TG 14:0_38:3

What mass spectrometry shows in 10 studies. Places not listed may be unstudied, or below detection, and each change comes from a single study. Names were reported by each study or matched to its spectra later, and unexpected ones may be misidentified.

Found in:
* blood plasma (Homo sapiens)	3 studies
* blood serum (Homo sapiens)	1 study
* umbilical cord blood plasma (Homo sapiens)	1 study
* MCF-7 cells (Homo sapiens)	1 study
* T-47D cells (Homo sapiens)	1 study
* A549 cells (Homo sapiens)	1 study
* liver (Mus musculus)	1 study
* white adipose tissue (Myotis lucifugus)	1 study

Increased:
* TLR2 ligand (48 h) vs no ligand, both preloaded with acetylated LDL [bone marrow-derived macrophages from male C57BL/6J mice]: 2.2-fold (n=4)
* TLR3 ligand (48 h) vs no ligand, both preloaded with acetylated LDL [bone marrow-derived macrophages from male C57BL/6J mice]: 4.3-fold (n=4)
* TLR4 ligand (48 h) vs no ligand, both preloaded with acetylated LDL [bone marrow-derived macrophages from male C57BL/6J mice]: 4.4-fold (n=4)
* TLR7 ligand (48 h) vs no ligand, both preloaded with acetylated LDL [bone marrow-derived macrophages from male C57BL/6J mice]: 5.2-fold (n=4)
* TLR9 ligand (48 h) vs no ligand, both preloaded with acetylated LDL [bone marrow-derived macrophages from male C57BL/6J mice]: 2.5-fold (n=4)
* giredestrant (1 nM, 7 days) vs DMSO [human MCF-7 breast cancer cells]: 1.5-fold (n=4)
* palbociclib (200 nM, 7 days) vs DMSO [human MCF-7 breast cancer cells]: 1.6-fold (n=4)
* giredestrant plus palbociclib (7 days) vs DMSO [human MCF-7 breast cancer cells]: 5-fold (n=4)